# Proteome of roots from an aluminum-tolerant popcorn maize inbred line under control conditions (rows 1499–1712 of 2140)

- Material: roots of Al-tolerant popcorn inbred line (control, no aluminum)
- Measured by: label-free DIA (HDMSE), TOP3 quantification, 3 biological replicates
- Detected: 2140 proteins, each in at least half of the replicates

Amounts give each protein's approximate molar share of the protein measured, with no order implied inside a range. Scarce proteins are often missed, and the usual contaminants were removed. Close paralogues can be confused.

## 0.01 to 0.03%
gene_name	description
A0A1D6ERH9	Protein transport protein SEC23
CGTb	Glycosyltransferase
CHI	Chalcone--flavanone isomerase
CHIA	Endochitinase A
CPK2	Calcium-dependent protein kinase 2
expB7	Beta-expansin 7
GLN2	Glutamine synthetase, chloroplastic
Hm1	NADPH HC-toxin reductase 1
HSP82	Heat shock protein 82
IRL	Isoflavone reductase homolog IRL
LOC100191479	Transmembrane 9 superfamily member
LOC100191849	AMP-binding protein
LOC100191879	Subtilisin-like protease SBT1.8
LOC100192580	Eukaryotic translation initiation factor 3 subunit G
LOC100192878	60S ribosomal protein L18
LOC100193642	Putative glycolipid transfer protein (GLTP) family protein
LOC100194345	40S ribosomal protein S17-1
LOC100216794	40S ribosomal protein S13
LOC100217220	Glycosyltransferase
LOC100272249	AP-4 complex subunit mu
LOC100273061	Peroxidase
LOC100273146	ABC transporter I family member 6 chloroplastic
LOC100273206	Early nodulin-like protein 9
LOC100273215	Metal-dependent protein hydrolase
LOC100273227	3'-5' exonuclease domain-containing protein / K homology domain-containing protein / KH domain-containing protein
LOC100273860	Peroxiredoxin
LOC100273909	Eukaryotic translation initiation factor 3 subunit K
LOC100274074	Pentatricopeptide (PPR) repeat protein-like
LOC100274307	4-coumarate--CoA ligase-like 5
LOC100275036	AMP deaminase
LOC100276862	DUF1338 domain-containing protein
LOC100277067	2-oxoglutarate (2OG) and Fe(II)-dependent oxygenase superfamily protein
LOC100279063	Ras-related protein RABA2a
LOC100280143	UDP-glycosyltransferase 76C1
LOC100280285	Pectinesterase
LOC100280512	Phenylalanine--tRNA ligase beta subunit cytoplasmic
LOC100280665	Methylcrotonoyl-CoA carboxylase subunit alpha
LOC100280735	D-3-phosphoglycerate dehydrogenase
LOC100280772	Outer envelope pore protein 16-3 chloroplastic/mitochondrial
LOC100280900	Glutamate carboxypeptidase 2
LOC100281042	Phenylalanine ammonia-lyase
LOC100281319	Benzoxazinone synthesis14
LOC100282200	Vegetative storage protein PNI288
LOC100282376	Glucose-6-phosphate 1-epimerase
LOC100282802	HGA4
LOC100283242	40S ribosomal protein S16
LOC100283390	Grx_S17-glutaredoxin subgroup II
LOC100283476	AP-2 complex subunit mu
LOC100283497	PUR ALPHA-1
LOC100283595	Putative oxidoreductase, aldo/keto reductase family protein
LOC100283617	Dihydrolipoamide acetyltransferase component of pyruvate dehydrogenase complex
LOC100283821	Hsp20/alpha crystallin family protein
LOC100283896	Putative cysteine protease RD21B
LOC100284052	Delta-aminolevulinic acid dehydratase
LOC100284056	Hydroxycinnamoyltransferase10
LOC100284493	Acetyltransferase component of pyruvate dehydrogenase complex
LOC100284566	Heterogeneous nuclear ribonucleoprotein A3-like protein 2
LOC100284589	3-isopropylmalate dehydrogenase
LOC100284791	ABC-type transport system periplasmic component
LOC100285183	Subtilisin-like protease
LOC100285213	Heat shock 70 kDa protein 14
LOC100285254	Dolichyl-diphosphooligosaccharide--protein glycosyltransferase subunit 1
LOC100285601	NAD(P)H dehydrogenase (Quinone) FQR1
LOC100285801	Cytidine deaminase 1
LOC100381531	Polyadenylate-binding protein
LOC100381648	Transmembrane 9 superfamily member
LOC100381974	EMC1_C domain-containing protein
LOC100382103	26S proteasome non-ATPase regulatory subunit 12 homolog B
LOC100382554	Benzoxazinone synthesis4
LOC100383555	Peptidyl-prolyl cis-trans isomerase CYP40
LOC100383860	Plasma membrane ATPase
LOC100384448	NDR1/HIN1-like 25
LOC100501808	Aspartyl protease family protein 2
LOC100502273	Ras-related protein18A1
LOC100856957	Glutathione S-transferase GSTU6
LOC101027254	Alpha-dioxygenase 1
LOC103626168	Serine/threonine protein phosphatase 2A regulatory subunit B''alpha
LOC103629136	Heat shock protein 90-6 mitochondrial
LOC103629287	Ras-related protein RABD1
LOC103629384	Chaperonin 60 subunit beta 2 chloroplastic
LOC103632349	Long chain acyl-CoA synthetase 5
LOC103633263	O-Glycosyl hydrolase family 17 protein
LOC103634615	ABC transporter E family member 2
LOC103635691	Malic enzyme
LOC103635752	ERBB-3 BINDING PROTEIN 1
LOC103639280	Mitogen-activated protein kinase
LOC103644177	Pyruvate kinase
LOC103645766	Putative acyl-activating enzyme 5 peroxisomal
LOC103646447	Subtilisin-like protease SBT1.9
LOC103647867	Ras-related protein RABH1e
LOC103647994	Apyrase 1
LOC103649679	Glycosyltransferase
LOC103649707	Import inner membrane translocase subunit
LOC103653246	Thiaminase1
LOC541811	Coatomer subunit epsilon
LOC542230	Catalase
LOC542630	Glutathione S-transferase F13
LOC732776	Putative oxidoreductase, aldo/keto reductase family protein
nad9	NADH dehydrogenase subunit 9
nfc101	Nucleosome/chromatin assembly factor group C
NIT1	Nitrilase 1
p5cr	Pyrroline-5-carboxylate reductase
PRMS	Pathogenesis-related protein PRMS
Q9ZT66	Endo-1,3;1,4-beta-D-glucanase
TCTP	Translationally-controlled tumor protein homolog
ZEAMMB73_Zm00001d001941	Invertase cell wall4
ZEAMMB73_Zm00001d002889	Soluble inorganic pyrophosphatase
ZEAMMB73_Zm00001d003298	Actin-7
ZEAMMB73_Zm00001d003602	Transmembrane CLPTM1 family protein
ZEAMMB73_Zm00001d003846	Mitochondrial import inner membrane translocase subunit Tim17/Tim22/Tim23 family protein
ZEAMMB73_Zm00001d004105	40S ribosomal protein S4-3
ZEAMMB73_Zm00001d004591	60 kDa jasmonate-induced protein
ZEAMMB73_Zm00001d004960	2-isopropylmalate synthase 1 chloroplastic
ZEAMMB73_Zm00001d005238	Eukaryotic translation initiation factor 3 subunit E
ZEAMMB73_Zm00001d005831	Phospholipid:diacylglycerol acyltransferase 1
ZEAMMB73_Zm00001d007133	Histone-arginine methyltransferase CARM1
ZEAMMB73_Zm00001d007301	Protein disulfide-isomerase
ZEAMMB73_Zm00001d007775	Membrane H(+)-ATPase1
ZEAMMB73_Zm00001d008743	Ubiquitin carboxyl-terminal hydrolase
ZEAMMB73_Zm00001d009745	DNA damage-binding protein 1a
ZEAMMB73_Zm00001d009753	ATP-dependent zinc metalloprotease FTSH 4 mitochondrial
ZEAMMB73_Zm00001d010512	ARM repeat superfamily protein
ZEAMMB73_Zm00001d010672	Metacaspase type II
ZEAMMB73_Zm00001d011130	Nucleosome assembly protein 1
ZEAMMB73_Zm00001d011213	Protein ROOT HAIR DEFECTIVE 3
ZEAMMB73_Zm00001d011336	UBP1-associated protein 2C
ZEAMMB73_Zm00001d011673	Farnesyl diphosphate synthase2
ZEAMMB73_Zm00001d012420	Heat shock 70 kDa protein
ZEAMMB73_Zm00001d013751	UDP-arabinopyranose mutase 3
ZEAMMB73_Zm00001d016118	ATP synthase subunit 1
ZEAMMB73_Zm00001d016439	26S protease regulatory subunit 8 homolog B
ZEAMMB73_Zm00001d016441	Tyrosine aminotransferase
ZEAMMB73_Zm00001d016551	Leucine aminopeptidase 2 chloroplastic
ZEAMMB73_Zm00001d016783	Stress-induced protein kinase1
ZEAMMB73_Zm00001d017111	Very-long-chain 3-oxoacyl-CoA reductase 1
ZEAMMB73_Zm00001d017330	ATP-dependent Clp protease proteolytic subunit
ZEAMMB73_Zm00001d018418	Oxidoreductase zinc-binding dehydrogenase family protein
ZEAMMB73_Zm00001d019040	D-2-hydroxyglutarate dehydrogenase mitochondrial
ZEAMMB73_Zm00001d019396	Actin-7
ZEAMMB73_Zm00001d020102	Ras-related protein RABA6a
ZEAMMB73_Zm00001d020780	Glutathione transferase23
ZEAMMB73_Zm00001d021138	FAD-dependent oxidoreductase family protein
ZEAMMB73_Zm00001d022181	Phospho-2-dehydro-3-deoxyheptonate aldolase
ZEAMMB73_Zm00001d022228	Ribonuclease 1
ZEAMMB73_Zm00001d022327	Gibberellin receptor GID1L2
ZEAMMB73_Zm00001d022445	Alpha-galactosidase
ZEAMMB73_Zm00001d023238	Long chain acyl-CoA synthetase 6 peroxisomal
ZEAMMB73_Zm00001d024014	Zinc finger (C3HC4-type RING finger) family protein
ZEAMMB73_Zm00001d024493	Valine--tRNA ligase mitochondrial 1
ZEAMMB73_Zm00001d025131	Protein disulfide isomerase11
ZEAMMB73_Zm00001d025185	Eukaryotic translation initiation factor 3 subunit H
ZEAMMB73_Zm00001d025951	Kinesin-related protein15
ZEAMMB73_Zm00001d026235	Phospholipid scramblase
ZEAMMB73_Zm00001d027688	Proteasome subunit alpha type
ZEAMMB73_Zm00001d027703	L-ornithine N5-acetyltransferase NATA1
ZEAMMB73_Zm00001d028227	Putative glucan 13-alpha-glucosidase
ZEAMMB73_Zm00001d028474	Beta-galactosidase
ZEAMMB73_Zm00001d029542	Uncharacterized protein
ZEAMMB73_Zm00001d030009	Haloacid dehalogenase-like hydrolase domain-containing protein Sgpp
ZEAMMB73_Zm00001d030172	Serine carboxypeptidase-like 19
ZEAMMB73_Zm00001d030859	Serine hydroxymethyltransferase
ZEAMMB73_Zm00001d031204	Alpha/beta-Hydrolases superfamily protein
ZEAMMB73_Zm00001d031749	Glutamate decarboxylase
ZEAMMB73_Zm00001d031805	Gibberellin receptor GID1L2
ZEAMMB73_Zm00001d032526	DEAD-box ATP-dependent RNA helicase 8
ZEAMMB73_Zm00001d032615	Protein TIC110 chloroplastic
ZEAMMB73_Zm00001d032699	Transportin MOS14
ZEAMMB73_Zm00001d032956	Acylamino-acid-releasing enzyme
ZEAMMB73_Zm00001d033320	Glycosyltransferase
ZEAMMB73_Zm00001d033596	Proteasome subunit beta
ZEAMMB73_Zm00001d033649	Beta-glucosidase 44
ZEAMMB73_Zm00001d034890	Outer envelope pore protein 24A chloroplastic
ZEAMMB73_Zm00001d035902	60S ribosomal protein L9
ZEAMMB73_Zm00001d036301	Pre-mRNA-processing-splicing factor 8A
ZEAMMB73_Zm00001d036439	Arogenate dehydrogenase isoform 2
ZEAMMB73_Zm00001d036728	ATPase 8 plasma membrane-type
ZEAMMB73_Zm00001d036835	Peroxidase
ZEAMMB73_Zm00001d036949	Serine/threonine-protein phosphatase PP2A-5 catalytic subunit
ZEAMMB73_Zm00001d037004	Ras-related protein RABA1d
ZEAMMB73_Zm00001d037731	Succinate--CoA ligase
ZEAMMB73_Zm00001d037961	Malic enzyme
ZEAMMB73_Zm00001d038652	Thioredoxin
ZEAMMB73_Zm00001d038867	Uncharacterized protein
ZEAMMB73_Zm00001d038948	Glutamate synthase 1
ZEAMMB73_Zm00001d039157	V-type proton ATPase subunit C
ZEAMMB73_Zm00001d039355	Histone-lysine N-methyltransferase
ZEAMMB73_Zm00001d039547	Glutamine--tRNA ligase cytoplasmic
ZEAMMB73_Zm00001d041035	Ubiquitin carboxyl-terminal hydrolase 13
ZEAMMB73_Zm00001d041119	Heat shock 70 kDa protein 6 chloroplastic
ZEAMMB73_Zm00001d042416	DEAD box RNA helicase1
ZEAMMB73_Zm00001d042507	Beta-glucosidase 42
ZEAMMB73_Zm00001d043551	Reticulon-like protein
ZEAMMB73_Zm00001d043726	AP-1 complex subunit mu-2
ZEAMMB73_Zm00001d043941	Persulfide dioxygenase ETHE1 homolog mitochondrial
ZEAMMB73_Zm00001d044222	Tetratricopeptide repeat (TPR)-containing protein
ZEAMMB73_Zm00001d044916	Acylaminoacyl-peptidase1
ZEAMMB73_Zm00001d045911	Uncharacterized conserved protein (UCP030210)
ZEAMMB73_Zm00001d046468	Coatomer subunit beta'-3
ZEAMMB73_Zm00001d046915	Putative AMP-dependent synthetase and ligase superfamily protein
ZEAMMB73_Zm00001d047566	Mitochondrial import receptor subunit TOM40-1
ZEAMMB73_Zm00001d048461	Blue fluorescent1
ZEAMMB73_Zm00001d048511	AP-2 complex subunit alpha-2
ZEAMMB73_Zm00001d048627	ATP-citrate synthase alpha chain protein 3
ZEAMMB73_Zm00001d050134	Bifunctional aspartokinase/homoserine dehydrogenase 2 chloroplastic
ZEAMMB73_Zm00001d051227	Alcohol dehydrogenase-like 6
ZEAMMB73_Zm00001d051804	Glutamine synthetase
ZEAMMB73_Zm00001d053001	Eukaryotic aspartyl protease family protein
ZEAMMB73_Zm00001d053616	26S protease regulatory subunit 8 homolog B

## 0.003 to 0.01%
gene_name	protein_name
LOC109943508	Cytochrome b5
ZEAMMB73_Zm00001d003566	26S proteasome non-ATPase regulatory subunit 11-like protein
ZEAMMB73_Zm00001d037108	3-oxoacyl-[acyl-carrier-protein] synthase
ZEAMMB73_Zm00001d040238	Putative uridine nucleosidase 2
ZEAMMB73_Zm00001d043261	Universal stress protein PHOS34
ZEAMMB73_Zm00001d054106	Protein disulfide isomerase3